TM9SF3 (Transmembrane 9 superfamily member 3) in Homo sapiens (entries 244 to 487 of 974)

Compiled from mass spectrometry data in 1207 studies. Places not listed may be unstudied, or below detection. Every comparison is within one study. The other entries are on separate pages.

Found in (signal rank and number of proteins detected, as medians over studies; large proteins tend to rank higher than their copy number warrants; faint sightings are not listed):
• PNT1A cells  rank 1300 of 5300 (1 study)
• LP-1 cells  rank 1600 of 8100 (1 study)
• transplanted colon organoids  rank 1200 of 4700 (1 study)
• maternal-fetal contact region  rank 610 of 1200 (1 study)
• HBLAK cells  rank 870 of 2400 (1 study)
• fibroblasts  rank 1300 of 5700 (6 studies, 610 to 1900)
• HaCaT cells  rank 1500 of 7100 (4 studies, 1100 to 2600)
• peripheral blood AML blasts  rank 1300 of 5500 (1 study)
• H226 cells  rank 1000 of 3100 (1 study)
• peripheral blood leukemia cells  rank 1300 of 5600 (3 studies, 1200 to 1500)
• Panc 10.05 cells  rank 1300 of 5500 (1 study)
• colon mucosa  rank 1100 of 3700 (4 studies, 950 to 1200)
• vertebra bone marrow  rank 1300 of 5400 (1 study)
• RC-K8 cells  rank 1600 of 7800 (1 study)
• iPSC-derived macrophages  rank 1200 of 4500 (4 studies, 820 to 1700)
• U-87 MG cells  rank 1300 of 5200 (4 studies, 810 to 2000)
• NCI-H1568 cells  rank 1500 of 7200 (1 study)
• acute myeloid leukemia cells  rank 1200 of 4300 (1 study)
• HPAF-II cells  rank 1100 of 3800 (2 studies, 860 to 1400)
• ERα-CALUX cells  rank 1200 of 4700 (1 study)
• HEK293 cells  rank 1400 of 6000 (45 studies, middle half 1200 to 1800)
• SNU-C5 cells (Homo sapiens with Escherichia coli)  rank 1700 of 9100 (1 study)
• LPS141 cells  rank 1500 of 6600 (1 study)
• HFE145 cells  rank 880 of 2400 (1 study)
• LS174T cells  rank 1200 of 4700 (2 studies, 1000 to 1500)
• LGG275 astrocytoma cells  rank 1300 of 5300 (1 study)
• trophoblast stem cells  rank 1300 of 5200 (2 studies)
• MDA-MB-231 cells  rank 1200 of 4600 (34 studies, middle half 1000 to 1600)
• distal colon  rank 720 of 1600 (1 study)
• bone marrow mesenchymal stem cells  rank 1400 of 5500 (2 studies, 1300 to 1400)
• iPS cells  rank 1100 of 3800 (4 studies, 960 to 1300)
• MCF-7 cells  rank 1200 of 4700 (29 studies, middle half 990 to 1700)
• BPH1 cells  rank 730 of 1600 (1 study)
• colon organoids  rank 1100 of 3300 (3 studies, 560 to 1800)
• H460 cells  rank 1300 of 4800 (2 studies)
• SK-MEL-147 cells  rank 1600 of 8000 (1 study)
• iPSC-derived myoblasts  rank 1400 of 5700 (1 study)
• cultured adipocytes  rank 1400 of 6000 (1 study)
• A2780 cells  rank 1600 of 7300 (3 studies, 650 to 1800)
• HFFF-TERT fibroblasts (Homo sapiens with Human betaherpesvirus 5)  rank 1500 of 7000 (2 studies, 1400 to 1600)
• sperm  rank 1300 of 5000 (5 studies, 890 to 1900)
• CFPAC-1 cells  rank 870 of 2200 (2 studies, 780 to 950)
• HEK293 Flp-In cells  rank 1700 of 8400 (1 study)
• GAMG cells  rank 1500 of 7000 (2 studies, 1200 to 1900)
• DKFZ-BT40 cells  rank 1400 of 5600 (1 study)
• cancer cell lines  rank 1500 of 6600 (1 study)
• A549-ACE2 cells (Homo sapiens with Severe acute respiratory syndrome coronavirus 2)  rank 1400 of 5700 (3 studies, 900 to 1400)
• LN-229 cells  rank 1000 of 2900 (1 study)
• Huh7 cells (Homo sapiens with Dengue virus)  rank 800 of 1800 (1 study)
• NCI-H2030 cells  rank 1400 of 5600 (2 studies, 1300 to 1500)
• A549 cells (Homo sapiens with Severe acute respiratory syndrome coronavirus 2)  rank 1200 of 4100 (4 studies, 820 to 2400)
• HFF-1 cells  rank 1300 of 4700 (4 studies, 1000 to 2200)
• iPSC-derived skeletal muscle cells  rank 640 of 1200 (1 study)
• renal proximal tubular epithelial cells (Homo sapiens with BK polyomavirus)  rank 1600 of 7500 (1 study)
• temporal artery  rank 1200 of 4200 (1 study)
• HFFF-TERT fibroblasts (Homo sapiens with Vaccinia virus)  rank 1600 of 6900 (2 studies, 1300 to 1900)
• pheochromocytoma cells  rank 1100 of 3600 (1 study)
• renal proximal tubular epithelial cells  rank 1600 of 7500 (1 study)
• Capan-2 cells  rank 930 of 2400 (3 studies, 650 to 970)
• skin organoid epidermis  rank 1600 of 7100 (1 study)
• ascending colon  rank 900 of 2300 (1 study)
• 22Rv1 cells  rank 1400 of 5100 (8 studies, middle half 1200 to 1700)
• craniopharyngioma  rank 1100 of 3600 (1 study)
• tumor-associated macrophages  rank 1300 of 4700 (2 studies, 1100 to 1500)
• synovial fibroblasts  rank 1500 of 6000 (1 study)
• metastatic tumor  rank 870 of 2100 (1 study)
• keratinocytes  rank 1200 of 4100 (6 studies, 830 to 1800)
• THP-1 macrophages (Homo sapiens with Vaccinia virus)  rank 1600 of 7200 (1 study)
• SNU-C5 cells  rank 1700 of 8000 (1 study)
• MUTZ-3 cells  rank 1200 of 4200 (1 study)
• trophectoderm-like cells  rank 1800 of 8600 (1 study)
• BT-549 cells  rank 1500 of 5900 (4 studies, 800 to 3200)
• urothelial cells  rank 1700 of 7500 (1 study)
• proximal colon  rank 760 of 1600 (1 study)
• SK-N-BE(2) cells (Homo sapiens with Human alphaherpesvirus 3)  rank 1400 of 5600 (1 study)
• SH-SY5Y cells  rank 1700 of 7500 (13 studies, middle half 1200 to 2200)
• DU145 cells  rank 1500 of 6200 (2 studies, 1000 to 2000)
• occipital artery  rank 1300 of 4200 (1 study)
• testis  rank 1500 of 5700 (1 study)
• K029A cells  rank 1600 of 6600 (1 study)
• MEL202 R625G-DEG cells  rank 1700 of 7900 (1 study)
• placental villi (Homo sapiens with Zika virus)  rank 1100 of 3200 (1 study)
• SK-HEP-1 cells  rank 1200 of 3600 (1 study)
• iPSC-derived cardiomyocytes  rank 1500 of 6000 (7 studies, 710 to 3400)
• NCH82 cells  rank 1000 of 2600 (1 study)
• intermediate monocytes  rank 1300 of 4100 (1 study)
• ML-2 cells  rank 1500 of 5800 (1 study)
• giant cell tumor of bone cells  rank 1600 of 7000 (1 study)
• brain microvascular endothelial cells  rank 1400 of 4900 (5 studies, 1100 to 1400)
• RCC4 cells  rank 1600 of 6300 (1 study)
• NCI-H929 cells  rank 1800 of 8500 (1 study)
• meibomian gland carcinoma cells  rank 1200 of 3800 (1 study)
• A375R cells  rank 1500 of 5600 (1 study)
• DLD-1 cells  rank 1300 of 4200 (8 studies, middle half 1000 to 1600)
• AML cells  rank 1500 of 6000 (3 studies, 1200 to 1800)
• MCF7 and T47D cells  rank 1700 of 7400 (1 study)
• pancreatic islets  rank 1400 of 4700 (3 studies, 1300 to 1900)
• urothelial cells (Homo sapiens with BK polyomavirus)  rank 1700 of 7500 (1 study)
• 1411H cells  rank 900 of 2100 (1 study)
• fibroblasts (Homo sapiens with Murine respirovirus)  rank 1700 of 7300 (1 study)
• NB4 cells  rank 1400 of 4900 (2 studies, 1100 to 1700)
• QH cells  rank 1200 of 3500 (1 study)
• SW620 cells  rank 1600 of 6500 (5 studies, 900 to 2400)
• dentate gyrus  rank 1400 of 4900 (1 study)
• A549 cells (Homo sapiens with Influenza B virus)  rank 1400 of 5300 (1 study)
• monocytes  rank 1100 of 2900 (2 studies, 860 to 1300)
• C3A cells  rank 1200 of 3400 (1 study)
• iPSC-derived midbrain dopaminergic neurons  rank 1600 of 6800 (2 studies, 1300 to 2000)
• OV81.2 cells  rank 1700 of 7200 (1 study)
• UPMM2 cells  rank 1100 of 3000 (1 study)
• 293T cells (Homo sapiens with Severe acute respiratory syndrome coronavirus 2)  rank 1700 of 7600 (1 study)
• KGN cells  rank 1300 of 4100 (3 studies, 940 to 1900)
• stem cell-derived islets  rank 1400 of 4700 (1 study)
• T-ALL cells  rank 1400 of 4800 (2 studies, 1000 to 1800)
• VM-Cub-1 cells  rank 990 of 2400 (1 study)
• breast tumor  rank 1300 of 4100 (5 studies, 520 to 2200)
• D283 Med cells  rank 2000 of 9600 (1 study)
• QBI-293 cells  rank 1700 of 7000 (1 study)
• WaGa cells (Homo sapiens with Merkel cell polyomavirus)  rank 1300 of 4200 (1 study)
• ileum  rank 1200 of 3500 (1 study)
• glioblastoma cells  rank 1600 of 6400 (5 studies, 840 to 4000)
• microglia  rank 1700 of 7200 (1 study)
• NCI-H1975 cells  rank 1800 of 7900 (1 study)
• pancreas  rank 1400 of 4500 (5 studies, 1100 to 1400)
• primary hepatocytes  rank 1400 of 4900 (3 studies, 860 to 1500)
• iPSC-derived cortical neurons  rank 1500 of 5500 (2 studies)
• umbilical vein endothelial cells  rank 1500 of 5400 (5 studies, 740 to 1600)
• PLB-985 cells  rank 1600 of 5900 (1 study)
• HFF-1 cells (Homo sapiens with Monkeypox virus)  rank 1100 of 3000 (1 study)
• HCCLM3 cells  rank 1600 of 5800 (1 study)
• UM-UC-3 cells  rank 1300 of 4100 (2 studies, 1000 to 1600)
• breast cell lines  rank 990 of 2300 (1 study)
• H1299 cells  rank 1800 of 7300 (3 studies, 1100 to 2000)
• epithelial cells  rank 1100 of 2900 (1 study)
• cardiac fibroblasts  rank 1200 of 3200 (2 studies, 1000 to 1300)
• Huh1 cells  rank 1600 of 5900 (2 studies, 1400 to 1800)
• LUHMES cells  rank 1400 of 4700 (2 studies, 1100 to 1800)
• THP-1 cells  rank 1400 of 4800 (17 studies, middle half 1100 to 2200)
• CuFi-5 cells  rank 1300 of 3700 (1 study)
• T-REx-293 cells  rank 1700 of 7100 (2 studies, 1400 to 2100)
• Ramos cells  rank 1400 of 4500 (5 studies, 1200 to 1700)
• C-28/I2 cells  rank 1300 of 3800 (1 study)
• AC16 cells  rank 1700 of 6500 (2 studies, 830 to 2500)
• iPSC-derived astrocytes (Homo sapiens with JC polyomavirus)  rank 1800 of 7600 (1 study)
• CD4+CCR6+ T cells  rank 1500 of 5000 (1 study)
• EGI-1 cells  rank 1600 of 5800 (1 study)
• Caki-1 cells  rank 1000 of 2300 (2 studies, 860 to 1200)
• U937 cells  rank 1600 of 5800 (5 studies, 880 to 2100)
• colorectal cancer organoids  rank 1700 of 6200 (3 studies, 900 to 1800)
• EA.hy926 cells  rank 1900 of 7900 (2 studies, 1600 to 2200)
• Huh7 cells (Homo sapiens with Zika virus)  rank 900 of 1800 (1 study)
• BE(2)-C cells  rank 1600 of 5400 (2 studies, 980 to 2100)
• pericytes (Homo sapiens with Severe acute respiratory syndrome coronavirus 2)  rank 1700 of 6500 (1 study)
• skin fibroblasts  rank 1400 of 4400 (7 studies, 490 to 3700)
• MCF10A cells  rank 1600 of 5600 (9 studies, middle half 1300 to 1800)
• U2OS cells  rank 1500 of 4800 (20 studies, middle half 1200 to 1600)
• choroid plexus organoids  rank 1700 of 6300 (1 study)
• pericytes (Homo sapiens with Human immunodeficiency virus 1 with Severe acute respiratory syndrome coronavirus 2)  rank 1700 of 6500 (1 study)
• MM6 cells  rank 1600 of 5900 (1 study)
• iPSC-derived neurons  rank 1700 of 6800 (6 studies, 1200 to 2400)
• T24 cells  rank 1700 of 6400 (2 studies, 1500 to 1900)
• Jurkat cells  rank 1700 of 6500 (15 studies, middle half 1300 to 1900)
• cytotrophoblast progenitor cells  rank 1100 of 2900 (1 study)
• terminal ileum  rank 830 of 1500 (1 study)
• 293T cells  rank 1600 of 5400 (2 studies, 1500 to 1700)
• RT-112 cells  rank 1100 of 2600 (1 study)
• HD-MB03 cells  rank 1400 of 4300 (2 studies, 1100 to 1700)
• skeletal muscle myotubes  rank 1300 of 3600 (1 study)
• low-density neutrophils  rank 1200 of 3200 (1 study)
• THP-1 cells (Homo sapiens with Mycobacterium marinum)  rank 1200 of 3100 (1 study)
• iPSC-derived neural cells  rank 1900 of 8300 (1 study)
• HFFF-TERT fibroblasts  rank 1800 of 6900 (2 studies, 1600 to 2000)
• ACHN cells  rank 1300 of 3400 (1 study)
• blood platelets  rank 950 of 1900 (3 studies, 690 to 1200)
• brain organoids (Homo sapiens with Oropouche virus)  rank 1600 of 5200 (1 study)
• 1321N1 cells  rank 2200 of 11000 (1 study)
• Huh7 cells (Homo sapiens with Poliovirus)  rank 920 of 1800 (1 study)
• HSC-6 cells  rank 1200 of 3200 (1 study)
• MNT-1 cells  rank 1600 of 5800 (2 studies, 1300 to 2000)
• low-grade serous ovarian carcinoma cell lines  rank 1600 of 5500 (1 study)
• MKL-1 cells (Homo sapiens with Merkel cell polyomavirus)  rank 1400 of 3900 (1 study)
• MV4-11 cells  rank 1700 of 6300 (6 studies, 1000 to 2200)
• patient-derived glioblastoma cells  rank 1400 of 4100 (1 study)
• lung  rank 1500 of 4700 (7 studies, 820 to 2000)
• Mono-Mac-6 cells  rank 1700 of 6000 (1 study)
• colon  rank 1500 of 4400 (6 studies, 990 to 3100)
• Kasumi-1 cells  rank 1600 of 5200 (2 studies, 1400 to 1800)
• pluripotent stem cell-derived neurons  rank 1400 of 4100 (1 study)
• prostate tumor orthograft (Homo sapiens with Mus musculus)  rank 1200 of 3000 (1 study)
• iPSC-derived microglia  rank 1500 of 4800 (4 studies, 1100 to 2200)
• CD34+ bone marrow cells  rank 1400 of 4100 (1 study)
• aortic valve  rank 1400 of 3800 (1 study)
• MDA-MB-231-LM2 cells  rank 1600 of 5600 (1 study)
• subcutaneous adipose tissue  rank 1400 of 3900 (1 study)
• pancreatic tumor stroma  rank 970 of 1900 (1 study)
• OECM-1 cells  rank 1800 of 6700 (1 study)
• THP-1 macrophages  rank 1600 of 4800 (8 studies, middle half 1300 to 1700)
• OCI-AML2 cells  rank 1600 of 5200 (2 studies, 1400 to 1800)
• platelets  rank 1300 of 3300 (6 studies, 980 to 2100)
• stem cell-derived cardiomyocyte aggregates  rank 1400 of 4000 (1 study)
• pancreatic stellate cells  rank 1500 of 4200 (1 study)
• BJ-5ta cells  rank 1800 of 6400 (1 study)
• ECRF24 cells  rank 1300 of 3300 (1 study)
• Huh7 xenograft tumor (Homo sapiens with Mus musculus)  rank 1500 of 4400 (1 study)
• iPSC-derived neuronal cells  rank 2000 of 7600 (1 study)
• MIA PaCa-2 cells  rank 1700 of 5600 (10 studies, middle half 1300 to 2000)
• RKO cells  rank 1700 of 5900 (7 studies, 970 to 2300)
• infected red blood cells (Plasmodium falciparum with Homo sapiens)  rank 990 of 1900 (1 study)
• Huh-7 Lunet cells  rank 1200 of 2700 (1 study)
• WM239A cells  rank 1900 of 7200 (1 study)
• UPMM3 cells  rank 1300 of 3200 (1 study)
• Hs 766T cells  rank 1200 of 2700 (1 study)
• MO3.13 cells  rank 1300 of 3200 (1 study)
• embryonic stem cells  rank 1900 of 7200 (5 studies, 1200 to 2200)
• H1944 cells  rank 1200 of 2700 (1 study)
• MOLM-13 cells  rank 1600 of 4800 (4 studies, 1000 to 1700)
• PC-3 cells  rank 1800 of 5800 (10 studies, middle half 1400 to 2000)
• SUIT-2 cells  rank 1100 of 2300 (2 studies, 1000 to 1200)
• peripheral blood mononuclear cells  rank 1800 of 6100 (4 studies, 1500 to 2200)
• HPAC cells  rank 1100 of 2400 (3 studies, 1000 to 1300)
• foreskin fibroblasts  rank 1300 of 3000 (3 studies, 1200 to 1500)
• KBM-7 cells  rank 2000 of 7500 (1 study)
• 451Lu cells  rank 1500 of 4000 (1 study)
• U1 cells (Homo sapiens with Human immunodeficiency virus 1)  rank 1900 of 6400 (1 study)
• coronary artery endothelial cells  rank 1300 of 3100 (3 studies, 1200 to 2000)
• thyroid  rank 1100 of 2200 (1 study)
• 92-1 cells  rank 1300 of 2900 (1 study)
• SKM-1 cells  rank 1800 of 6000 (1 study)
• kidney  rank 1500 of 3900 (5 studies, 1300 to 2400)
• HEK293T cells  rank 1800 of 5700 (37 studies, middle half 1500 to 2100)
• pelvis bone marrow  rank 1700 of 5500 (1 study)
• 786-O cells  rank 1100 of 2200 (1 study)
• SiHa cells (Homo sapiens with Human papillomavirus type 16)  rank 1500 of 3900 (1 study)
• RERF-LC-KJ cells  rank 1400 of 3300 (1 study)
• HUVEC-CS cells  rank 1800 of 5900 (1 study)
• exocrine pancreas  rank 1800 of 5800 (2 studies, 1500 to 2200)
• HLE-B3 cells  rank 1600 of 4600 (1 study)
• JJN-3 cells  rank 2200 of 8400 (1 study)
• GP2d cells  rank 1900 of 6200 (1 study)
• liver spheroids  rank 1900 of 5900 (1 study)
• osteosarcoma cells  rank 2000 of 7100 (1 study)
• JeKo-1 cells  rank 1800 of 5500 (1 study)
• BLM cells  rank 2100 of 7700 (1 study)
• H1975 cells  rank 1300 of 3000 (1 study)